Title: Human synovial fibroblasts versus bone marrow mesenchymal stromal cells from osteoarthritis patients (1 to 201 of 1009)

Two fibroblast-like cell types from people with osteoarthritis were compared after expansion in culture: fibroblast-like synoviocytes from the joint synovium, which are exposed to joint inflammation, and mesenchymal stromal cells from bone marrow, which are not. Both look alike by classical stromal markers, so the comparison asks what distinguishes them at the protein level, with attention to energy metabolism such as pyruvate dehydrogenase kinases, which steer pyruvate away from mitochondrial oxidation.

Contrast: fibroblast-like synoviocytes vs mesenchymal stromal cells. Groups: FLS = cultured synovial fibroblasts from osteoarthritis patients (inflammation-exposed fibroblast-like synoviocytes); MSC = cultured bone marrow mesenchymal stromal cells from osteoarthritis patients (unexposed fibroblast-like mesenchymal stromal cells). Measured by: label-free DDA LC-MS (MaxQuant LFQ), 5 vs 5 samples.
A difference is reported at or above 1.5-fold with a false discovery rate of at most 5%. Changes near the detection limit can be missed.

Of 5965 proteins compared, 533 were higher and 476 lower in “FLS” than in “MSC”.

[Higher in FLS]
gene	factor	consistent replicates	q
SNCG	530×	5/5	0.001
ADH1B	400×	5/5	0.006
AOX1	140×	5/5	0.0008
STEAP4	97×	5/5	0.002
DPP4	90×	5/5	0.0008
PRUNE2	83×	5/5	0.0007
PGM5	62×	5/5	0.001
CLIC2	56×	5/5	0.002
CHI3L1	56×	5/5	0.002
DNM1	38×	5/5	0.002
CAVIN2	36×	5/5	0.02
VWA5A	25×	5/5	0.0006
LRRN4CL	25×	5/5	0.001
CYRIA	24×	5/5	0.0008
ACE	21×	5/5	0.006
S100A4	19×	5/5	0.008
PPL	18×	5/5	0.01
TMT1A	17×	5/5	0.003
SVEP1	17×	5/5	0.0005
AKR1C2	16×	5/5	0.0002
CD9	16×	5/5	0.0006
PROCR	14×	5/5	0.01
CYGB	14×	5/5	7e-05
STS	14×	5/5	0.0004
SLC14A1	14×	5/5	0.009
SOD2	12×	5/5	0.0004
ECM1	12×	5/5	0.03
C1R	12×	5/5	0.002
SVIL	12×	5/5	0.003
PTGFRN	11×	5/5	0.007
SERPING1	11×	5/5	0.03
TNFAIP2	11×	5/5	0.0006
AKR1C1	11×	5/5	0.0002
SELENBP1	9.7×	5/5	0.004
TRIM47	9.4×	5/5	0.009
GPNMB	9.2×	5/5	0.004
ADIRF	9.1×	5/5	0.01
HSPB6	9×	5/5	0.005
PLPP3	8.9×	5/5	0.001
CDKN2C	8.6×	5/5	0.004
FABP3	8.6×	5/5	0.01
DPYD	8.4×	5/5	0.001
PTGIS	8.4×	5/5	0.0004
NDUFA4L2	8.4×	5/5	0.009
SAMHD1	8.3×	5/5	0.008
RBPJ	7.9×	5/5	0.01
PTPRS	7.6×	5/5	0.003
ATG2A	7.6×	5/5	0.002
IFIT3	7.4×	5/5	0.002
IFIT1	7.3×	5/5	0.004
C1S	7.2×	5/5	0.003
PYROXD2	7.1×	5/5	0.009
PRCP	7.1×	5/5	0.0004
ABCA8	6.6×	5/5	0.03
PDK3	6.3×	5/5	0.04
AKR1C3	6.3×	5/5	0.001
SLC1A3	6.3×	5/5	0.005
EPHX2	6×	5/5	0.02
PLPP1	5.7×	5/5	0.002
TBC1D4	5.5×	5/5	0.0002
CYP1B1	5.4×	5/5	0.001
DHRS3	5.4×	5/5	0.006
PYCARD	5.4×	5/5	0.006
PTGS1	5.4×	5/5	0.01

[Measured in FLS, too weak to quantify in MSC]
symbol	replicates detected
CTSH	4/5
CYP4X1	5/5
GSTM5	5/5
TMOD1	5/5
PPP1R12B	4/5
ELAPOR2	5/5
PALMD	4/5
ALDH3A1	5/5
MAP2	4/5
VSIR	5/5
ASPA	5/5
FBXW2	5/5
MTRR	4/5
AQP1	5/5
SHMT1	5/5
ARRB1	5/5
ACVR1	5/5
SLC11A2	5/5
S1PR2	5/5
USP13	4/5
ARHGAP6	5/5
PDE1A	5/5
PRXL2A	5/5
ACTR5	4/5
LSP1	5/5
HSD11B1	5/5
CCN3	4/5
GCHFR	4/5
PBRM1	4/5
MALSU1	5/5
TK1	4/5
RTKN	4/5
TMEM94	5/5
FMO4	5/5
TMEM26	4/5
FES	5/5
UBXN2A	4/5
RAB28	4/5
LRP12	4/5
SMOC1	4/5
BBC3	4/5

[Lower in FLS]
gene	factor	consistent replicates	q
COL11A1	220×	5/5	0.0002
COL4A1	160×	5/5	0.0002
MYH11	140×	5/5	0.03
LY75/CD302	38×	5/5	0.0002
SYNPO2	35×	5/5	0.0008
DYSF	32×	5/5	0.009
PPP1R14A	30×	2/2	0.005
UNC5B	26×	5/5	0.0002
CNN1	24×	4/4	0.003
COL5A2	23×	5/5	0.0004
MCAM	20×	4/4	0.04
COL15A1	16×	5/5	0.002
ACTA2/ACTG2	15×	5/5	0.0002
PRSS23	13×	5/5	0.003
EDIL3	13×	5/5	0.0002
ITGA6	13×	5/5	0.01
TPST2	12×	5/5	0.0008
SH3PXD2A	12×	5/5	0.007
SLC7A1	12×	4/4	0.0007
ITGA3	11×	5/5	0.002
SLC7A5	11×	4/4	0.002
GPT2	11×	3/3	0.02
CDH2	10×	5/5	0.004
GPC1	10×	4/4	0.04
FBLIM1	9.5×	5/5	0.0002
POSTN	9.2×	5/5	0.008
EIF4EBP1	8.7×	5/5	0.0004
ASNS	8.7×	5/5	0.0003
TPM1	8.3×	5/5	0.0003
FN1	8.3×	5/5	0.01
PDLIM1	8×	4/4	0.002
PLIN2	7.7×	5/5	0.007
SH2B1	7.5×	4/4	0.001
SLC3A2	7.4×	5/5	0.0002
COL5A1	7.4×	5/5	0.003
FGF1	7.3×	5/5	0.0006
CBS	7.2×	5/5	0.01
NXN	7.1×	5/5	0.0004
COL1A1	6.9×	5/5	0.002
CTPS1	6.6×	5/5	0.001
GALNT10	6.6×	5/5	0.0008
PSAT1	6.5×	5/5	0.001
USP33	6.4×	5/5	0.001
CTH	6.4×	5/5	0.004
SPARC	6.1×	5/5	0.001
ITGA11	6×	5/5	0.0007
NTM	6×	5/5	0.004
PVR	5.9×	4/4	0.004
UGGT2	5.8×	4/4	0.01
DSP	5.8×	5/5	0.006
SLC20A2	5.7×	5/5	0.001
FADS3	5.7×	4/4	0.008
BGN	5.5×	5/5	0.0003
PSPH	5.4×	5/5	0.0003
THBS1	5.4×	5/5	0.006
IGFBP7	5.3×	5/5	0.003
ADAMTS2	5.3×	3/3	0.002
CSRP1	5.2×	5/5	0.0006
SORBS2	5.2×	5/5	0.001
SYNPO	5.2×	5/5	0.003
TRIM16	5×	5/5	0.02
PLOD2	4.9×	5/5	0.002
MTHFD2	4.9×	5/5	0.0004

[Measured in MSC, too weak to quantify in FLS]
gene	replicates detected
POLD4	4/5
ELN	5/5
C11orf96	5/5
NKRF	4/5
POMK	4/5
SELENOS	4/5
SFXN4	4/5
SGCG	4/5
ANGEL2	4/5
IMP4	4/5
PORCN	5/5
IVNS1ABP	5/5
H0YC42	5/5
NOP9	4/5
FSTL3	4/5
SNX25	4/5
PTP4A1	5/5
CDR2L	4/5
SH3BP5L	4/5
ATP10A	5/5
RBBP5	4/5
STAT4	5/5
OSBPL6	4/5
CGREF1	4/5
CHSY3	4/5
SELENOH	4/5
ERRFI1	5/5
GTPBP2	4/5
TRMT61A	4/5
LIMD2	4/5
METTL1	4/5
ATXN1	4/5
NEMP1	4/5

Synoviocytes are richer in known synovial fibroblast proteins such as DPP4 (CD26), chitinase-3-like protein 1, STEAP4, ADH1B, SVEP1 and complement C1r, whereas the marrow cells carry more smooth-muscle contractile proteins (myosin-11, calponin-1, smooth muscle actin) and the perivascular marker MCAM (CD146). Several amino-acid stress response proteins (asparagine synthetase, SLC7A5, SLC7A1, GPT2, 4E-BP1) are higher in the marrow cells, which may reflect culture state rather than cell identity. The two cell types come from different tissues, so differences combine tissue origin and disease exposure, and possibly individual variation.